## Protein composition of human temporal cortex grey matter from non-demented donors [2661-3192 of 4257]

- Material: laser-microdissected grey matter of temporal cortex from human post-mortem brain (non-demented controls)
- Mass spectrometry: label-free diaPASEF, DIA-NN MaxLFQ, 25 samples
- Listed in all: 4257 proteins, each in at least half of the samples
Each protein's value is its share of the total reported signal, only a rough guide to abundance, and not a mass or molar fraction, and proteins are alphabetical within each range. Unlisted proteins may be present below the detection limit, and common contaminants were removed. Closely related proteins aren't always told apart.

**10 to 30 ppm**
AASS [Q9UDR5]; ABCA5 [Q8WWZ7]; ABCB7 [O75027]; ABCD3 [P28288]; ABCF2 [Q9UG63]; ABCF3 [Q9NUQ8]; ABHD14B [Q96IU4]; ABHD6 [Q9BV23]; ABL2 [P42684]; ABRAXAS2 [Q15018]; ACAA1 [P09110]; ACAP2 [Q15057]; ACBD6 [Q9BR61]; ACSL4 [O60488].
ACSS3 [Q9H6R3]; ADAR [P55265]; ADCY1 [Q08828]; ADCY2 [Q08462]; ADCY5 [O95622]; ADCYAP1R1 [P41586]; ADSL [P30566]; AFG1L [Q8WV93]; AGPS [O00116]; AIMP2 [Q13155]; AKT3 [Q9Y243]; ALS2 [Q96Q42]; AMIGO1 [Q86WK6]; AMPD3 [Q01432].
ANKRD13D [Q6ZTN6]; ANO10 [Q9NW15]; ANP32B [Q92688]; APBA1 [Q02410]; APOB [P04114]; ARFGEF1 [Q9Y6D6]; ARHGEF9 [O43307]; ARIH1 [Q9Y4X5]; ARL10 [Q8N8L6]; ARL2BP [Q9Y2Y0]; ARRB1 [P49407]; ART3 [Q13508]; ASMTL [O95671]; ASNS [P08243].
ATG16L1 [Q676U5]; ATG5 [Q9H1Y0]; ATP13A1 [Q9HD20]; ATP8A2 [Q9NTI2]; ATXN2L [Q8WWM7]; ATXN3 [P54252]; BACE1 [P56817]; BAG5 [Q9UL15]; BBOX1 [O75936]; BCAM [P50895]; BCAP29 [Q9UHQ4]; BCAS1 [O75363]; BCL2L1 [Q07817]; BCLAF1 [Q9NYF8].
BECN1 [Q14457]; BLTP1 [Q2LD37]; BPGM [P07738]; BTBD8 [Q5XKL5]; BUB3 [O43684]; BZW2 [Q9Y6E2]; C1QB [P02746]; C1QL3 [Q5VWW1]; C2CD2 [Q9Y426]; CACNA1A [O00555]; CACNA1B [Q00975]; CACNB4 [O00305]; CACNG8 [Q8WXS5]; CAMLG [P49069].
CAMSAP1 [Q5T5Y3]; CARMIL1 [Q5VZK9]; CARNS1 [A5YM72]; CAVIN2 [O95810]; CCDC47 [Q96A33]; CCDC51 [Q96ER9]; CD44 [P16070]; CDC42BPA [Q5VT25]; CDC5L [Q99459]; CDH11 [P55287]; CDH8 [P55286]; CDK14 [O94921]; CDKL5 [O76039]; CELF1 [Q92879].
CELF3 [Q5SZQ8]; CHMP2B [Q9UQN3]; CHP1 [Q99653]; CLCC1 [Q96S66]; CLCN3 [P51790]; CLCN7 [P51798]; CLIP3 [Q96DZ5]; CLPTM1 [O96005]; CMPK2 [Q5EBM0]; CNNM1 [Q9NRU3]; CNOT1 [A5YKK6]; CNTN3 [Q9P232]; CNTN4 [Q8IWV2]; CNTNAP4 [Q9C0A0].
COMMD2 [Q86X83]; COPE [O14579]; COPS7B [Q9H9Q2]; COQ10A [Q96MF6]; COQ7 [Q99807]; CORO7 [P57737]; CPEB2/CPEB3 [Q7Z5Q1]; CPM [P14384]; CPNE8/CPNE5 [Q86YQ8]; CPSF6 [Q16630]; CPT2 [P23786]; CRELD1 [Q96HD1]; CSNK1A1 [P48729]; CSNK1E [P49674].
CTPS2 [Q9NRF8]; CYB5A [P00167]; CYB5R2 [Q6BCY4]; CYP4X1 [Q8N118]; CYP51A1 [Q16850]; DAGLA [Q9Y4D2]; DARS2 [Q6PI48]; DCAF7 [P61962]; DCC [P43146]; DDI2 [Q5TDH0]; DDT [P30046]; DEGS1 [O15121]; DFFA [O00273]; DGKE [P52429].
DGKQ [P52824]; DHCR7 [Q9UBM7]; DIAPH1 [O60610]; DNAH2 [Q9P225]; DNAJB14 [Q8TBM8]; DNAJC13 [O75165]; DNAJC3 [Q13217]; DNAJC7 [Q99615]; DNPEP [Q9ULA0]; DOCK10 [Q96BY6]; DOCK7 [Q96N67]; DPP3 [Q9NY33]; DPP7 [Q9UHL4]; DTYMK [P23919].
ECI1 [P42126]; EDIL3 [O43854]; EHD4 [Q9H223]; EIF2A [Q9BY44]; ELAVL3 [Q14576]; ELP1 [O95163]; ELP3 [Q9H9T3]; EMC4 [Q5J8M3]; EMC7 [Q9NPA0]; EML6 [Q6ZMW3]; ENPP4 [Q9Y6X5]; EPHB6 [O15197]; EPHX2 [P34913]; ERAP1 [Q9NZ08].
ERLEC1 [Q96DZ1]; EVL [Q9UI08]; EWSR1 [Q01844]; EXOC6/EXOC6B [Q8TAG9]; F3 [P13726]; FAM120B [Q96EK7]; FAM131B [Q86XD5]; FAM171A1 [Q5VUB5]; FAM177A1 [Q8N128]; FAM234B [A2RU67]; FAM98A [Q8NCA5]; FBL [P22087]; FBXO22 [Q8NEZ5]; FBXO3 [Q9UK99].
FCSK [Q8N0W3]; FHIP2A [Q5W0V3]; FLRT2 [O43155]; FMN2 [Q9NZ56]; FMR1 [Q06787]; FNBP1 [Q96RU3]; FRY [Q5TBA9]; FUBP3 [Q96I24]; G3BP1 [Q13283]; GABARAPL2 [P60520]; GABRA4 [P48169]; GABRA5 [P31644]; GATD1 [Q8NB37]; GBA2 [Q9HCG7].
GDE1 [Q9NZC3]; GET1 [O00258]; GGA1 [Q9UJY5]; GGA3 [Q9NZ52]; GGT1 [P19440]; GHDC [Q8N2G8]; GIT2 [Q14161]; GLYR1 [Q49A26]; GMPPA [Q96IJ6]; GNA12 [Q03113]; GNG7 [O60262]; GOLGA3 [Q08378]; GPAA1 [O43292]; GRIA4 [P48058].
GRIN2A [Q12879]; GSPT1/GSPT2 [P15170]; GSPT2 [Q8IYD1]; GTPBP1 [O00178]; HACE1 [Q8IYU2]; HAPLN4 [Q86UW8]; HARS2 [P49590]; HBS1L [Q9Y450]; HCFC1 [P51610]; HDAC11 [Q96DB2]; HDAC6 [Q9UBN7]; HECTD4 [Q9Y4D8]; HID1 [Q8IV36]; HIP1 [O00291].
HLCS [P50747]; HMGB1 [P09429]; HMGCS1 [Q01581]; HOOK3 [Q86VS8]; HS1BP3 [Q53T59]; HSD17B8 [Q92506]; HSPA12B [Q96MM6]; HTATIP2 [Q9BUP3]; HTATSF1 [O43719]; HTRA2 [O43464]; IBA57 [Q5T440]; IDH1 [O75874]; IGHM [P01871]; IGLC2/IGLC3 [P0DOY2].
IGSF9B [Q9UPX0]; ILDR2 [Q71H61]; ILVBL [A1L0T0]; INPP5K [Q9BT40]; INSR [P06213]; IP6K1 [Q92551]; ISCA2 [Q86U28]; ISLR2 [Q6UXK2]; ISOC1 [Q96CN7]; ITCH [Q96J02]; ITGA7 [Q13683]; ITGB4 [P16144]; ITPR2 [Q14571]; JAK1 [P23458].
KATNB1 [Q9BVA0]; KCNA1 [Q09470]; KCND3 [Q9UK17]; KIF21B [O75037]; KIF5A [Q12840]; KIFBP [Q96EK5]; KLC4 [Q9NSK0]; KLHL22 [Q53GT1]; KNDC1 [Q76NI1]; KPNA4 [O00629]; LAMA5 [O15230]; LCLAT1 [Q6UWP7]; LCP1 [P13796]; LINGO2 [Q7L985].
LIPE [Q05469]; LMTK3 [Q96Q04]; LPCAT1 [Q8NF37]; LPCAT4 [Q643R3]; LRRC73 [Q5JTD7]; LRRTM1 [Q86UE6]; LRRTM4 [Q86VH4]; LSM12 [Q3MHD2]; LUZP1 [Q86V48]; LY6H [O94772]; LYN [P07948]; LYSMD1 [Q96S90]; LYSMD2 [Q8IV50]; MAGED2 [Q9UNF1].
MAN2C1 [Q9NTJ4]; MAP3K5 [Q99683]; MAP7D1 [Q3KQU3]; MAST1 [Q9Y2H9]; MDGA2 [Q7Z553]; MERTK [Q12866]; MMAA [Q8IVH4]; MMS19 [Q96T76]; MOSPD2 [Q8NHP6]; MPP7 [Q5T2T1]; MRI1 [Q9BV20]; MRPL1 [Q9BYD6]; MRPL12 [P52815]; MRPL24 [Q96A35].
MRPS34 [P82930]; MTM1 [Q13496]; MTMR12 [Q9C0I1]; MTR [Q99707]; MYCBP2 [O75592]; MYO1D [O94832]; NAA30 [Q147X3]; NADK2 [Q4G0N4]; NAT8L [Q8N9F0]; NAV1 [Q8NEY1]; NAXD [Q8IW45]; NBAS [A2RRP1]; NDUFA2 [O43678]; NDUFB6 [O95139].
NDUFS6 [O75380]; NECTIN2 [Q92692]; NFIB/NFIC/NFIX [O00712]; NFU1 [Q9UMS0]; NHERF1 [O14745]; NIF3L1 [Q9GZT8]; NIPSNAP3A [Q9UFN0]; NKIRAS1 [Q9NYS0]; NMRAL1 [Q9HBL8]; NSDHL [Q15738]; NSMF [Q6X4W1]; NT5C2 [P49902]; NUCB1 [Q02818]; NUDT10/NUDT11 [Q8NFP7].
NUP107 [P57740]; OGFRL1 [Q5TC84]; OLFM2 [O95897]; OSBPL2 [Q9H1P3]; OSCP1 [Q8WVF1]; OSGEP [Q9NPF4]; PABPC1L2A [Q5JQF8]; PABPN1 [Q86U42]; PACS2 [Q86VP3]; PAK5 [Q9P286]; PAM [P19021]; PANK2 [Q9BZ23]; PARVA [Q9NVD7]; PCDH10 [Q9P2E7].
PCDH19 [Q8TAB3]; PCYT1A [P49585]; PDAP1 [Q13442]; PEF1 [Q9UBV8]; PEX11B [O96011]; PEX5 [P50542]; PFDN1 [O60925]; PFDN5 [Q99471]; PGM2 [Q96G03]; PHAF1 [Q9BSU1]; PHKG1 [Q16816]; PIGK [Q92643]; PIK3R1 [P27986]; PIP4P1 [Q86T03].
PIP4P2 [Q8N4L2]; PLCL1 [Q15111]; PLEKHA2 [Q9HB19]; PLPPR4 [Q7Z2D5]; PLXNC1 [O60486]; PLXND1 [Q9Y4D7]; PMP2 [P02689]; PNMA1 [Q8ND90]; POLDIP2 [Q9Y2S7]; PPA2 [Q9H2U2]; PPFIA1 [Q13136]; PPIL3 [Q9H2H8]; PPM1L [Q5SGD2]; PPP1R12C [Q9BZL4].
PPP1R3F [Q6ZSY5]; PPP1R9A [Q9ULJ8]; PPP5C [P53041]; PPP6R3 [Q5H9R7]; PRDX4 [Q13162]; PRKN [O60260]; PRPF31 [Q8WWY3]; PRPF8 [Q6P2Q9]; PRPSAP1 [Q14558]; PRR36 [Q9H6K5]; PRXL2B [Q8TBF2]; PSMA4 [P25789]; PSMB4 [P28070]; PSMB5 [P28074].
PTBP1 [P26599]; PTCD3 [Q96EY7]; PTDSS2 [Q9BVG9]; PTEN [P60484]; PTPN1 [P18031]; PTPRG [P23470]; PTPRN [Q16849]; PTPRR [Q15256]; PTRHD1 [Q6GMV3]; PUDP [Q08623]; PUF60 [Q9UHX1]; PYCR3 [Q53H96]; RAB2B [Q8WUD1]; RAB3B [P20337].
RABL2A/RABL2B [Q9UBK7]; RANBP2 [P49792]; RBFOX3 [A6NFN3]; RBM12 [Q9NTZ6]; RBP1 [P09455]; RBSN [Q9H1K0]; RDX [P35241]; REPS1 [Q96D71]; RFTN2 [Q52LD8]; RGMA [Q96B86]; RGS14 [O43566]; RHBDD2 [Q6NTF9]; RIN1 [Q13671]; RIPOR1 [Q6ZS17].
RLBP1 [P12271]; RMDN1 [Q96DB5]; RNF11 [Q9Y3C5]; RNF141 [Q8WVD5]; RNF170 [Q96K19]; ROBO2 [Q9HCK4]; RPL23 [P62829]; RPLP2 [P05387]; RPS17 [P08708]; RRAS2 [P62070]; RWDD1 [Q9H446]; S1PR1 [P21453]; SAMHD1 [Q9Y3Z3]; SARM1 [Q6SZW1].
SCD5 [Q86SK9]; SCRIB [Q14160]; SCYL2 [Q6P3W7]; SEC24B [O95487]; SEC62 [Q99442]; SEL1L [Q9UBV2]; SERPINB1 [P30740]; SERPINE2 [P07093]; SERPINI1 [Q99574]; SETD7 [Q8WTS6]; SF3B3 [Q15393]; SH3PXD2A [Q5TCZ1]; SIDT1 [Q9NXL6]; SIPA1L1 [O43166].
SKIC2 [Q15477]; SLC16A1 [P53985]; SLC20A2 [Q08357]; SLC39A6 [Q13433]; SLC7A11 [Q9UPY5]; SLITRK1 [Q96PX8]; SLMAP [Q14BN4]; SMARCA2/SMARCA4 [P51531]; SMARCA5 [O60264]; SMPD1 [P17405]; SMPD3 [Q9NY59]; SMYD3 [Q9H7B4]; SMYD5 [Q6GMV2]; SNAP23 [O00161].
SNAP47 [Q5SQN1]; SNF8 [Q96H20]; SNTB1 [Q13884]; SORCS2 [Q96PQ0]; SORD [Q00796]; SPAG9 [O60271]; SPAST [Q9UBP0]; SPCS2 [Q15005]; SPECC1 [Q5M775]; SPRYD4 [Q8WW59]; SQOR [Q9Y6N5]; SQSTM1 [Q13501]; SRP72 [O76094]; SRRT [Q9BXP5].
SRSF9 [Q13242]; STAM2 [O75886]; STAMBP [O95630]; STAMBPL1 [Q96FJ0]; STAT3 [P40763]; STAT6 [P42226]; STK11 [Q15831]; STMN3 [Q9NZ72]; STRADA [Q7RTN6]; STRN4 [Q9NRL3]; SUCLG2 [Q96I99]; SULT1A1 [P50225]; SYT17 [Q9BSW7]; SYT3 [Q9BQG1].
TBC1D13 [Q9NVG8]; TBC1D4 [O60343]; TBCK [Q8TEA7]; TBL3 [Q12788]; TBRG4 [Q969Z0]; TCERG1 [O14776]; TECPR1 [Q7Z6L1]; TENM4 [Q6N022]; TGM2 [P21980]; TIAM2 [Q8IVF5]; TIMM21 [Q9BVV7]; TIMMDC1 [Q9NPL8]; TKFC [Q3LXA3]; TMED7 [Q9Y3B3].
TMED8 [Q6PL24]; TMEM192 [Q8IY95]; TMEM245 [Q9H330]; TMEM63B [Q5T3F8]; TMOD1 [P28289]; TMX2 [Q9Y320]; TNC [P24821]; TNKS1BP1 [Q9C0C2]; TNS1 [Q9HBL0]; TOMM22 [Q9NS69]; TOR1AIP1 [Q5JTV8]; TPM2/TPM4 [P07951]; TRA2B [P62995]; TRAPPC8 [Q9Y2L5].
TRHDE [Q9UKU6]; TRMT10C [Q7L0Y3]; TSPO [P30536]; TST [Q16762]; TTC39C [Q8N584]; TTC9B [Q8N6N2]; TTPAL [Q9BTX7]; TTYH2 [Q9BSA4]; TWF1 [Q12792]; UBAP2L [Q14157]; UBE2E1/UBE2E3/UBE2E2 [P51965]; UBE2I [P63279]; UBE2L3 [P68036]; UBL4A [P11441].
UBR1 [Q8IWV7]; UFD1 [Q92890]; ULK3 [Q6PHR2]; UQCC1 [Q9NVA1]; UQCC2 [Q9BRT2]; USP15 [Q9Y4E8]; USP24 [Q9UPU5]; USP8 [P40818]; UVRAG [Q9P2Y5]; VBP1 [P61758]; VKORC1L1 [Q8N0U8]; VPS28 [Q9UK41]; VPS36 [Q86VN1]; VPS37A [Q8NEZ2].
VPS41 [P49754]; VPS8 [Q8N3P4]; VTI1B [Q9UEU0]; VWA5A [O00534]; WARS2 [Q9UGM6]; WASH6P [Q9NQA3]; WASHC4 [Q2M389]; WBP2 [Q969T9]; WDR26 [Q9H7D7]; WDR41 [Q9HAD4]; YOD1 [Q5VVQ6]; ZFYVE1 [Q9HBF4]; ZFYVE21 [Q9BQ24]; ZYX [Q15942].